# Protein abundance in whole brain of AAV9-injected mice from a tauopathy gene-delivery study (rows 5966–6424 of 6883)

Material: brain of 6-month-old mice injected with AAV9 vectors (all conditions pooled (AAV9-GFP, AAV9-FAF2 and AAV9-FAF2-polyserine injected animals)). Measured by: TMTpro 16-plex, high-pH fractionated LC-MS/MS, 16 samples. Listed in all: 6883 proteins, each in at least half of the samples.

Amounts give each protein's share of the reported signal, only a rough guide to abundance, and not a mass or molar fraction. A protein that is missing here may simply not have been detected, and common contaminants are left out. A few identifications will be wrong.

Gene,Protein,Share (ppm)
Cbr2,Carbonyl reductase [NADPH] 2,9.2
Yrdc,Threonylcarbamoyl-AMP synthase,9.2
Fbxo42,F-box only protein 42,9.1
Ppcdc,Phosphopantothenoylcysteine decarboxylase,9.1
Gpx7,Glutathione peroxidase 7,9.1
Ncoa1,Nuclear receptor coactivator 1,9.1
Smarcd2,SWI/SNF-related matrix-associated actin-dependent regulator of chromatin subfamily D member 2,9.1
Ogfrl1,Opioid growth factor receptor-like protein 1,9.1
Vwa5b2,von Willebrand factor A domain-containing protein 5B2,9.1
Itgb2,Integrin beta-2,9.1
Itpr3,"Inositol 1,4,5-trisphosphate-gated calcium channel ITPR3",9.1
Tbpl1,TATA box-binding protein-like 1,9.1
Efnb2,Ephrin-B2,9.1
Chd5,Chromodomain-helicase-DNA-binding protein 5,9.1
Tubgcp4,Gamma-tubulin complex component 4,9.1
Traf2,TNF receptor-associated factor 2,9
Dpagt1,UDP-N-acetylglucosamine--dolichyl-phosphate N-acetylglucosaminephosphotransferase,9
Vkorc1,Vitamin K epoxide reductase complex subunit 1,9
Ttbk2,Tau-tubulin kinase 2,9
Tmem178b,Transmembrane protein 178B,9
Qrich1,Transcriptional regulator QRICH1,9
Rasgrp1,RAS guanyl-releasing protein 1,9
Neurl4,Neuralized-like protein 4,9
Dkk3,Dickkopf-related protein 3,8.9
Adgra1,Adhesion G protein-coupled receptor A1,8.9
Retreg1,Reticulophagy regulator 1,8.9
Dpcd,Protein DPCD,8.9
Cybc1,Cytochrome b-245 chaperone 1,8.9
Bloc1s1,Biogenesis of lysosome-related organelles complex 1 subunit 1,8.9
Oas1c/Oas1d/Oas1a,Inactive 2'-5' oligoadenylate synthetase 1C,8.9
Rbm12b2/Rbm12b1,RNA-binding protein 12B-B,8.8
Nfxl1,"Nuclear transcription factor, X-box binding-like 1",8.8
Mrpl22,Large ribosomal subunit protein uL22m,8.8
Trak1,"Trafficking protein, kinesin binding 1",8.8
Dhrs13,Dehydrogenase/reductase SDR family member 13,8.8
Ccdc97,Coiled-coil domain-containing protein 97,8.8
Cavin3,Caveolae-associated protein 3,8.8
Map3k20,Mitogen-activated protein kinase kinase kinase 20,8.8
Mcmbp,Mini-chromosome maintenance complex-binding protein,8.7
Ptdss1,Phosphatidylserine synthase 1,8.7
Borcs6,BLOC-1-related complex subunit 6,8.7
Aar2,Protein AAR2 homolog,8.7
Icam2,Intercellular adhesion molecule 2,8.7
Bnip3l,BCL2/adenovirus E1B 19 kDa protein-interacting protein 3-like,8.7
Wdr35,WD repeat-containing protein 35,8.7
Vash1,Tubulinyl-Tyr carboxypeptidase 1,8.7
Tprn,Taperin,8.7
Glra3,Glycine receptor subunit alpha-3,8.7
Tspan6,Tetraspanin-6,8.6
Lpar1,Lysophosphatidic acid receptor 1,8.6
Nrbf2,Nuclear receptor-binding factor 2,8.6
Dalrd3,DALR anticodon-binding domain-containing protein 3,8.6
Mknk1,MAP kinase-interacting serine/threonine-protein kinase 1,8.6
Smug1,Single-strand selective monofunctional uracil DNA glycosylase,8.6
Gpr89,Golgi pH regulator,8.6
Frg1,Protein FRG1,8.6
Rrp1,Ribosomal RNA processing protein 1 homolog A,8.6
Pcgf2/Bmi1,Polycomb group RING finger protein 2,8.6
Coa6,Cytochrome c oxidase assembly factor 6 homolog,8.6
Adora1,Adenosine receptor A1,8.6
Bbs9,Protein PTHB1,8.6
Ttll1,Polyglutamylase complex subunit TTLL1,8.6
Gab2,GRB2-associated-binding protein 2,8.6
Rnaseh2a,Ribonuclease H2 subunit A,8.6
Wdfy2,WD repeat and FYVE domain-containing protein 2,8.6
Gpc6,Glypican-6,8.6
Slc29a1,Equilibrative nucleoside transporter 1,8.6
Cd109,CD109 antigen,8.6
Mapk8ip2,C-Jun-amino-terminal kinase-interacting protein 2,8.5
Exosc2,Exosome complex component RRP4,8.5
Znf48,Zinc finger protein 48,8.5
Coil,Coilin,8.5
Ctsh,Pro-cathepsin H,8.5
Prpf39,Pre-mRNA-processing factor 39,8.5
Prr7,Proline-rich protein 7,8.5
Exosc7,Exosome complex exonuclease RRP42,8.5
Flrt1,Leucine-rich repeat transmembrane protein FLRT1,8.5
Ptpn4,Tyrosine-protein phosphatase non-receptor type 4,8.4
Dhps,Deoxyhypusine synthase,8.4
Gpx3,Glutathione peroxidase 3,8.4
Rcbtb2,RCC1 and BTB domain-containing protein 2,8.4
Prkab1,5'-AMP-activated protein kinase subunit beta-1,8.4
Dcun1d4,DCN1-like protein 4,8.4
Btbd1,BTB/POZ domain-containing protein 1,8.4
Ralgps1,Ras-specific guanine nucleotide-releasing factor RalGPS1,8.4
Gpatch8,G patch domain-containing protein 8,8.4
Pdlim3,PDZ and LIM domain protein 3,8.3
Icmt,Protein-S-isoprenylcysteine O-methyltransferase,8.3
Rbm33,RNA-binding protein 33,8.3
Lss,Lanosterol synthase,8.3
Szrd1,SUZ RNA-binding domain-containing,8.3
Mib2,E3 ubiquitin-protein ligase MIB2,8.3
Cul9,Cullin-9,8.3
Nmnat3,Nicotinamide/nicotinic acid mononucleotide adenylyltransferase 3,8.3
Tmem9b,Transmembrane protein 9B,8.3
Rsbn1,Lysine-specific demethylase 9,8.3
Ulk2,Serine/threonine-protein kinase ULK2,8.3
Phax,Phosphorylated adapter RNA export protein,8.3
Nudt19,Acyl-coenzyme A diphosphatase NUDT19,8.3
Hdac3,Histone deacetylase 3,8.3
Slu7,Pre-mRNA-splicing factor SLU7,8.3
Dao,D-amino-acid oxidase,8.3
Sergef,Secretion-regulating guanine nucleotide exchange factor,8.2
Cdh5,Cadherin-5,8.2
Ifitm10,Interferon-induced transmembrane protein 10,8.2
Aga,N(4)-(beta-N-acetylglucosaminyl)-L-asparaginase,8.2
Slain1,SLAIN motif-containing protein 1,8.2
Tlk2,Serine/threonine-protein kinase tousled-like 2,8.2
Rpusd2,Pseudouridylate synthase RPUSD2,8.2
Cldnd1,Claudin domain-containing protein 1,8.2
Lonrf2,LON peptidase N-terminal domain and ring finger 2,8.2
Ttc8,Tetratricopeptide repeat protein 8,8.2
Lamtor1,Ragulator complex protein LAMTOR1,8.2
Kcnq3,Potassium voltage-gated channel subfamily KQT member 3,8.2
Rxrb,Retinoic acid receptor RXR-beta,8.2
Iap,IgE-binding protein,8.1
Ing4,Inhibitor of growth protein 4,8.1
Idnk,Probable gluconokinase,8.1
Arl2bp,ADP-ribosylation factor-like protein 2-binding protein,8.1
Slc13a4,"Solute carrier family 13 (sodium/sulfate symporters), member 4",8.1
Spata2l,Spermatogenesis-associated protein 2-like protein,8.1
Slc25a21,Mitochondrial 2-oxodicarboxylate carrier,8.1
Dr1,Protein Dr1,8.1
H3c2/H3c1,Histone H3.2,8.1
Leo1,RNA polymerase-associated protein LEO1,8.1
Chrm3,Muscarinic acetylcholine receptor M3,8
Polg,DNA polymerase subunit gamma-1,8
Ddx25,ATP-dependent RNA helicase DDX25,8
Unc5b,Netrin receptor UNC5B,8
Inpp5k,Inositol polyphosphate 5-phosphatase K,8
Serpina3n,Serine protease inhibitor A3N,7.9
Ppfibp1/Ppfibp2,Liprin-beta-1,7.9
Palld,Palladin,7.9
Ddx18,ATP-dependent RNA helicase DDX18,7.9
Zfp91,E3 ubiquitin-protein ligase ZFP91,7.9
Stac2,SH3 and cysteine-rich domain-containing protein 2,7.9
Ndufaf6,"NADH dehydrogenase (ubiquinone) complex I, assembly factor 6",7.9
P4htm,Transmembrane prolyl 4-hydroxylase,7.9
Prelid3a,PRELI domain containing protein 3A,7.9
Slc6a8,Sodium- and chloride-dependent creatine transporter 1,7.9
Kifc2,Kinesin-like protein KIFC2,7.9
Tmem229a,Transmembrane protein 229A,7.8
Bbs5,BBSome complex member BBS5,7.8
Cebpzos,Protein CEBPZOS,7.8
Mybpc1,"Myosin-binding protein C, slow-type",7.8
Myrip,Rab effector MyRIP,7.8
Alg3,"Dol-P-Man:Man(5)GlcNAc(2)-PP-Dol alpha-1,3-mannosyltransferase",7.8
Col15a1,Collagen alpha-1(XV) chain,7.8
Gemin4,Gem (Nuclear organelle) associated protein 4,7.8
Cdkn2aipnl,CDKN2AIP N-terminal-like protein,7.7
Osbpl7,Oxysterol-binding protein,7.7
Oard1,ADP-ribose glycohydrolase OARD1,7.7
Slco1c1,Solute carrier organic anion transporter family member 1C1,7.7
Phf20l1,PHD finger protein 20-like protein 1,7.7
Ccnt1,Cyclin-T1,7.7
Btbd10,BTB/POZ domain-containing protein 10,7.7
Clptm1l,Lipid scramblase CLPTM1L,7.7
Slc1a1,Excitatory amino acid transporter 3,7.7
Fbxo4,F-box only protein 4,7.7
Caly,Neuron-specific vesicular protein calcyon,7.6
Cfap410,Cilia- and flagella-associated protein 410,7.6
Fam168a,Protein FAM168A,7.6
Krit1,Krev interaction trapped protein 1,7.6
Extl3,Exostosin-like 3,7.6
Ndufa4l2,NADH dehydrogenase [ubiquinone] 1 alpha subcomplex subunit 4-like 2,7.6
Xkr7,XK-related protein 7,7.6
Timm23,Mitochondrial import inner membrane translocase subunit Tim23,7.6
Rnf170,E3 ubiquitin-protein ligase RNF170,7.6
Smg8,Nonsense-mediated mRNA decay factor SMG8,7.6
Mgrn1,E3 ubiquitin-protein ligase MGRN1,7.6
Plxdc2,Plexin domain-containing protein 2,7.6
Lzts2,Leucine zipper putative tumor suppressor 2,7.5
Samd4a,Protein Smaug homolog 1,7.5
Cept1,Choline/ethanolaminephosphotransferase 1,7.5
Commd4,COMM domain-containing protein 4,7.5
Ugdh,UDP-glucose 6-dehydrogenase,7.5
Men1,Menin,7.5
Bckdk,Branched-chain alpha-ketoacid dehydrogenase kinase,7.5
Serhl,Serine hydrolase-like protein,7.5
Lrrc1,Leucine-rich repeat-containing protein 1,7.5
Wwc1,Protein KIBRA,7.5
Mfsd10,Major facilitator superfamily domain-containing protein 10,7.5
Ano6,Anoctamin-6,7.5
Zfand2b,AN1-type zinc finger protein 2B,7.5
Ubxn7,UBX domain-containing protein 7,7.5
Sin3b,Paired amphipathic helix protein Sin3b,7.5
Bcl10,B-cell lymphoma/leukemia 10,7.5
Gpatch11,G patch domain-containing protein 11,7.4
Phf2,Lysine-specific demethylase PHF2,7.4
Antkmt,Adenine nucleotide translocase lysine N-methyltransferase,7.4
Fam32a,Protein FAM32A,7.4
Tmem186,Transmembrane protein 186,7.4
Tox2,TOX high mobility group box family member 2,7.4
Uaca,Uveal autoantigen with coiled-coil domains and ankyrin repeats,7.4
Cfap298,Cilia- and flagella-associated protein 298,7.4
Rigi,Antiviral innate immune response receptor RIG-I,7.3
Camk2n2,Calcium/calmodulin-dependent protein kinase II inhibitor 2,7.3
Tmem259,Membralin,7.3
Pde9a,"High affinity cGMP-specific 3',5'-cyclic phosphodiesterase 9A",7.3
Rnf113a2,Ring finger protein 113A2,7.3
Gpn1,GPN-loop GTPase 1,7.3
Riok3,Serine/threonine-protein kinase RIO3,7.3
Clstn2,Calsyntenin-2,7.3
Syndig1,Synapse differentiation-inducing gene protein 1,7.3
Rhoq,Rho-related GTP-binding protein RhoQ,7.3
Sirt3,NAD-dependent protein deacetylase sirtuin-3,7.3
Cbfb,Core-binding factor subunit beta,7.3
Zdhhc2,Palmitoyltransferase ZDHHC2,7.3
Tspan14,Tetraspanin-14,7.2
Pex3,Peroxisomal biogenesis factor 3,7.2
Dnajc15,DnaJ homolog subfamily C member 15,7.2
Znf428,Zinc finger protein 428,7.2
Dut,Deoxyuridine 5'-triphosphate nucleotidohydrolase,7.2
Cptp,Ceramide-1-phosphate transfer protein,7.2
Rprd2,Regulation of nuclear pre-mRNA domain-containing protein 2,7.2
Usp34,Ubiquitin carboxyl-terminal hydrolase 34,7.2
Dysf,Dysferlin,7.2
Rhpn2,Rhophilin-2,7.2
Nprl2,GATOR1 complex protein NPRL2,7.2
Sema6d,Semaphorin-6D,7.1
Pde7a,"High affinity 3',5'-cyclic-AMP phosphodiesterase 7A",7.1
Pak1ip1,p21-activated protein kinase-interacting protein 1,7.1
Cbln2,Cerebellin-2,7.1
C1qc,Complement C1q subcomponent subunit C,7.1
Abhd17a,Alpha/beta hydrolase domain-containing protein 17A,7.1
Myh2,Myosin-2,7.1
C1ql3/C1ql2,Complement C1q-like protein 3,7.1
Nr2f2/Nr2f1,COUP transcription factor 2,7.1
Cttnbp2nl,CTTNBP2 N-terminal-like protein,7
Rapgef6,Rap guanine nucleotide exchange factor (GEF) 6,7
Mpzl1,Myelin protein zero-like protein 1,7
Ctbs,Di-N-acetylchitobiase,7
Ift46,Intraflagellar transport protein 46 homolog,7
Acad11,Acyl-CoA dehydrogenase family member 11,7
Tfe3,Transcription factor E3,7
Brms1l,Breast cancer metastasis-suppressor 1-like protein,7
Atxn7l3b,Ataxin-7-like protein 3B,6.9
Ccser2,Serine-rich coiled-coil domain-containing protein 2,6.9
Pecr,Peroxisomal trans-2-enoyl-CoA reductase,6.9
Serinc1,Serine incorporator 1,6.9
Kif16b,Kinesin-like protein KIF16B,6.9
Plpp6,Polyisoprenoid diphosphate/phosphate phosphohydrolase PLPP6,6.9
Senp3,Sentrin-specific protease 3,6.9
Fitm2,Acyl-coenzyme A diphosphatase FITM2,6.9
Ptgr1,Prostaglandin reductase 1,6.9
Gulp1,PTB domain-containing engulfment adapter protein 1,6.9
Lsm8,U6 snRNA-associated Sm-like protein LSm8,6.9
Dbh,Dopamine beta-hydroxylase,6.8
Tmem63a,Mechanosensitive cation channel TMEM63A,6.8
Sh3rf1,E3 ubiquitin-protein ligase SH3RF1,6.8
Ftsj3,pre-rRNA 2'-O-ribose RNA methyltransferase FTSJ3,6.8
Mylk2,"Myosin light chain kinase 2, skeletal/cardiac muscle",6.8
Slitrk4,SLIT and NTRK-like protein 4,6.8
Tmem178a,Transmembrane protein 178A,6.7
Jmjd6,Bifunctional arginine demethylase and lysyl-hydroxylase JMJD6,6.7
Dmap1,DNA methyltransferase 1-associated protein 1,6.7
Mif4gd,MIF4G domain-containing protein,6.7
Gch1,GTP cyclohydrolase 1,6.7
Ap4b1,AP-4 complex subunit beta-1,6.7
Rbm4b,RNA-binding protein 4B,6.7
Adck5,Uncharacterized aarF domain-containing protein kinase 5,6.7
Ago3,Protein argonaute-3,6.7
Ddx27,Probable ATP-dependent RNA helicase DDX27,6.7
Derl1,Derlin-1,6.7
Lrrtm3,Leucine-rich repeat transmembrane neuronal protein 3,6.6
Herc3,Hect domain and RLD 3,6.6
Phf6,PHD finger protein 6,6.6
Rhbdf1,Inactive rhomboid protein 1,6.6
Gm49486,Galectin,6.6
Ctnnbip1,Beta-catenin-interacting protein 1,6.6
Pop1,"Processing of precursor 1, ribonuclease P/MRP family, (S. cerevisiae)",6.6
Oprm1,Mu-type opioid receptor,6.6
Usp3,Ubiquitin carboxyl-terminal hydrolase 3,6.6
Glra2,Glycine receptor subunit alpha-2,6.6
Kctd10,BTB/POZ domain-containing adapter for CUL3-mediated RhoA degradation protein 3,6.6
Mgarp,Protein MGARP,6.5
Nek3,Serine/threonine-protein kinase Nek3,6.5
Abca8b,ABC-type organic anion transporter ABCA8B,6.5
Ocln,Occludin,6.5
Spen,Msx2-interacting protein,6.5
Itga7,Integrin alpha-7,6.5
Tcirg1,V-type proton ATPase subunit a,6.5
Prx,Periaxin,6.5
Slc16a7,Monocarboxylate transporter 2,6.5
Slitrk3,SLIT and NTRK-like protein 3,6.5
Hcn3,Potassium/sodium hyperpolarization-activated cyclic nucleotide-gated channel 3,6.5
Rnf11,RING finger protein 11,6.5
Senp8,Sentrin-specific protease 8,6.5
Rhbdd2,Rhomboid domain-containing protein 2,6.4
Tmem230,Transmembrane protein 230,6.4
Prpf18,Pre-mRNA-splicing factor 18,6.4
Cdh4,Cadherin-4,6.4
Fbxo45,F-box/SPRY domain-containing protein 1,6.4
Sec61a2,Protein transport protein Sec61 subunit alpha isoform 2,6.4
Sorcs1,VPS10 domain-containing receptor SorCS1,6.4
Cluap1,Clusterin-associated protein 1,6.4
Asphd1,Aspartate beta-hydroxylase domain-containing protein 1,6.4
Il6st,Interleukin-6 receptor subunit beta,6.4
Gamt,Guanidinoacetate N-methyltransferase,6.3
Pltp,Phospholipid transfer protein,6.3
Znrf2,E3 ubiquitin-protein ligase ZNRF2,6.3
Serpinf1,Pigment epithelium-derived factor,6.3
Ddx41,Probable ATP-dependent RNA helicase DDX41,6.3
Rassf8,Ras association domain-containing protein 8,6.3
Ptbp3,Polypyrimidine tract-binding protein 3,6.3
TCAIM,"T-cell activation inhibitor, mitochondrial",6.3
Panx2,Pannexin-2,6.3
Rimkla,N-acetylaspartylglutamate synthase A,6.3
Cxadr,Coxsackievirus and adenovirus receptor homolog,6.3
Rbms1,"RNA-binding motif, single-stranded-interacting protein 1",6.2
Tmeff2,Tomoregulin-2,6.2
Commd1,COMM domain-containing protein 1,6.2
Fut9,4-galactosyl-N-acetylglucosaminide 3-alpha-L-fucosyltransferase 9,6.2
Mfsd4a,Major facilitator superfamily domain-containing protein 4A,6.2
Epm2a,Laforin,6.2
Stk38,Serine/threonine-protein kinase 38,6.2
Drp2,Dystrophin-related protein 2,6.2
Tmem41a,Transmembrane protein 41A,6.2
Sugp1,SURP and G-patch domain-containing protein 1,6.2
Ids,Iduronate 2-sulfatase,6.2
Hsf1,Heat shock factor protein 1,6.2
Utp15,U3 small nucleolar RNA-associated protein 15 homolog,6.2
Foxj3,Forkhead box protein J3,6.2
Tspan3,Tetraspanin-3,6.1
Dennd4c,DENN domain-containing protein 4C,6.1
Smad3,Mothers against decapentaplegic homolog 3,6.1
Foxk2,Forkhead box protein K2,6.1
Rcor1,REST corepressor 1,6.1
Trip4,Activating signal cointegrator 1,6.1
Eva1a,Protein eva-1 homolog A,6.1
Nek4,Serine/threonine-protein kinase Nek4,6.1
Spryd3,SPRY domain containing 3,6.1
Prmt2,Protein arginine N-methyltransferase 2,6.1
Zdhhc14,Palmitoyltransferase ZDHHC14,6.1
Slc27a3,Long-chain fatty acid transport protein 3,6.1
Higd1b,HIG1 domain family member 1B,6.1
Smarcc1,SWI/SNF complex subunit SMARCC1,6.1
Pin4,Peptidyl-prolyl cis-trans isomerase NIMA-interacting 4,6.1
Chpt1,Cholinephosphotransferase 1,6.1
Lrfn3,Leucine-rich repeat and fibronectin type-III domain-containing protein 3,6
Atpaf2,ATP synthase mitochondrial F1 complex assembly factor 2,6
Rab40c/Rab40b,Ras-related protein Rab-40C,6
Serf2,Small EDRK-rich factor 2,6
Acbd7,Acyl-CoA-binding domain-containing protein 7,6
Tulp3,Tubby-related protein 3,6
Ppp2r2b,Serine/threonine-protein phosphatase 2A 55 kDa regulatory subunit B beta isoform,6
Mdn1,Midasin,6
Nelfe,Negative elongation factor E,6
Rtl8b,Protein LDOC1,6
Kbtbd3,Kelch repeat and BTB domain-containing protein 3,6
Oxt,Oxytocin-neurophysin 1,6
Urb1,Nucleolar pre-ribosomal-associated protein 1,6
Scgn,Secretagogin,5.9
Pwwp3a,PWWP domain-containing DNA repair factor 3A,5.9
Ggh,Gamma-glutamyl hydrolase,5.9
Gbp6,Guanylate-binding protein 6,5.9
Mrm1,"rRNA methyltransferase 1, mitochondrial",5.9
Usp33,Ubiquitin carboxyl-terminal hydrolase 33,5.9
Ddx50,ATP-dependent RNA helicase DDX50,5.9
Ppbp,Chemokine subfamily B Cys-X-Cys,5.9
Pecam1,Platelet endothelial cell adhesion molecule,5.9
Pdcd11,Protein RRP5 homolog,5.9
Stxbp4,Syntaxin-binding protein 4,5.9
Spred2,"Sprouty-related, EVH1 domain-containing protein 2",5.9
Hif1an,Hypoxia-inducible factor 1-alpha inhibitor,5.9
Cemip2,Cell surface hyaluronidase,5.8
Ahctf1,Protein ELYS,5.8
Arhgef40,Rho guanine nucleotide exchange factor 40,5.8
Eif4enif1,Eukaryotic translation initiation factor 4E transporter,5.8
Taf10,Transcription initiation factor TFIID subunit 10,5.8
Tab3,TGF-beta-activated kinase 1 and MAP3K7-binding protein 3,5.8
Pmvk,Phosphomevalonate kinase,5.8
Znf22,Zinc finger protein 22,5.8
Dpf2,Zinc finger protein ubi-d4,5.8
Scaf11,SR-related CTD-associated factor 11,5.8
Ints12,Integrator complex subunit 12,5.8
Carnmt1,Carnosine N-methyltransferase,5.8
Tax1bp3,Tax1-binding protein 3,5.8
Bacc1,BPTF-associated chromatin complex component 1,5.8
Unc79,Protein unc-79 homolog,5.8
Eif2ak2,"Interferon-induced, double-stranded RNA-activated protein kinase",5.7
Lgals9,Galectin-9,5.7
Tut1,Speckle targeted PIP5K1A-regulated poly(A) polymerase,5.7
Prickle1,Prickle-like protein 1,5.7
Commd6,COMM domain-containing protein 6,5.7
Alg13,UDP-N-acetylglucosamine transferase subunit ALG13,5.7
Dapk2,Death-associated protein kinase 2,5.7
Atxn3,Ataxin-3,5.7
Ppp4r2,Serine/threonine-protein phosphatase 4 regulatory subunit 2,5.7
Kank3,KN motif and ankyrin repeat domain-containing protein 3,5.7
Adra2a,Alpha-2A adrenergic receptor,5.7
Slc6a4,Sodium-dependent serotonin transporter,5.7
Gabra5,Gamma-aminobutyric acid receptor subunit alpha-5,5.7
Myl4,Myosin light chain 4,5.7
Etfrf1,Electron transfer flavoprotein regulatory factor 1,5.6
Znf148,Zinc finger protein 148,5.6
Golim4,Golgi integral membrane protein 4,5.6
Abcd4,Lysosomal cobalamin transporter ABCD4,5.6
S100a1,Protein S100-A1,5.6
Unc5c,Netrin receptor UNC5C,5.6
Pan3,PAN2-PAN3 deadenylation complex subunit Pan3,5.6
Mapk11,Mitogen-activated protein kinase 11,5.6
Plcd4,"1-phosphatidylinositol 4,5-bisphosphate phosphodiesterase delta-4",5.6
Cdc26,Anaphase-promoting complex subunit CDC26,5.6
S1pr5,Sphingosine 1-phosphate receptor 5,5.5
Pcmtd2,Protein-L-isoaspartate O-methyltransferase domain-containing protein 2,5.5
Engase,Cytosolic endo-beta-N-acetylglucosaminidase,5.5
Niban1,Protein Niban 1,5.5
Fmc1,Protein FMC1 homolog,5.5
Kcna3,Potassium voltage-gated channel subfamily A member 3,5.5
Pja2,E3 ubiquitin-protein ligase Praja-2,5.5
Prcp,Lysosomal Pro-X carboxypeptidase,5.5
Thra,Thyroid hormone receptor alpha,5.5
Lurap1,Leucine rich adaptor protein 1,5.5
Tmem41b,Transmembrane protein 41B,5.5
Mblac1,Metallo-beta-lactamase domain-containing protein 1,5.4
Mvb12b,Multivesicular body subunit 12B,5.4
Bex2/Bex1,Protein BEX2,5.4
Bend6,BEN domain-containing protein 6,5.4
Cdh9,Cadherin-9,5.4
Szt2,KICSTOR complex protein SZT2,5.4
Tlcd3b,Ceramide synthase,5.4
Smg7,Nonsense-mediated mRNA decay factor SMG7,5.4
Sap130,Histone deacetylase complex subunit SAP130,5.4
Tmf1,TATA element modulatory factor,5.4
Decr2,"Peroxisomal 2,4-dienoyl-CoA reductase [(3E)-enoyl-CoA-producing]",5.4
Xrcc5,X-ray repair cross-complementing protein 5,5.4
1600014C10Rik,Protein C19orf12 homolog,5.4
2700097O09Rik,RIKEN cDNA 2700097O09 gene,5.3
Adipoq,Adiponectin,5.3
Rnf34,E3 ubiquitin-protein ligase RNF34,5.3
Lifr,Leukemia inhibitory factor receptor,5.3
Casd1,N-acetylneuraminate (7)9-O-acetyltransferase,5.3
Ccdc167,Coiled-coil domain-containing protein 167,5.3
Fstl5,Follistatin-related protein 5,5.3
Slit1,Slit homolog 1 protein,5.3
Bicd1,Protein bicaudal D homolog 1,5.3
1700025G04Rik,Uncharacterized protein C1orf21 homolog,5.3
Cggbp1,CGG triplet repeat-binding protein 1,5.3
Mov10,Putative helicase MOV-10,5.3
Mdm1,Nuclear protein MDM1,5.3
Bbox1,Gamma-butyrobetaine dioxygenase,5.3
Efcab14,EF-hand calcium-binding domain-containing protein 14,5.3
Fam89b,Leucine repeat adapter protein 25,5.2
Slc25a29,Mitochondrial basic amino acids transporter,5.2
Slc18a3,Vesicular acetylcholine transporter,5.2
Foxo3,Forkhead box protein O3,5.2
Paf1,RNA polymerase II-associated factor 1 homolog,5.2
Wtap,Pre-mRNA-splicing regulator WTAP,5.1
Morf4l2,Mortality factor 4-like protein 2,5.1
Lingo2,Leucine-rich repeat and immunoglobulin-like domain-containing nogo receptor-interacting protein 2,5.1
Vma12,Vacuolar ATPase assembly protein VMA12,5.1
Shh/Ihh,Sonic hedgehog protein,5.1
Rpp40,Ribonuclease P protein subunit p40,5.1
Scap,Sterol regulatory element-binding protein cleavage-activating protein,5.1
Zhx3,Zinc fingers and homeoboxes protein 3,5.1
Tceal6,Transcription elongation factor A (SII)-like 6,5
Crabp1,Cellular retinoic acid-binding protein 1,5
Slc29a2,Equilibrative nucleoside transporter 2,5